Title: FRE7, Fre7p in Candida albicans

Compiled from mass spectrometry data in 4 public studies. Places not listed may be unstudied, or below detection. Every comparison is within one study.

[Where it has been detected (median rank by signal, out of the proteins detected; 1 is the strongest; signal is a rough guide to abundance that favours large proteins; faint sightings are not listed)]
- cultured cells [#1400 of 3600 (3 studies, 1400 to 2100)]
- bone marrow-derived macrophages (Mus musculus with Candida albicans) [#2600 of 9300 (1 study)]

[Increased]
- Spider medium vs YNB minimal medium [Candida albicans SC5314 cells]: 4.8-fold (n=4)

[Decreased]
- 60 min copper stress vs before copper, wild type [Candida albicans cells]: 4.4-fold (n=2)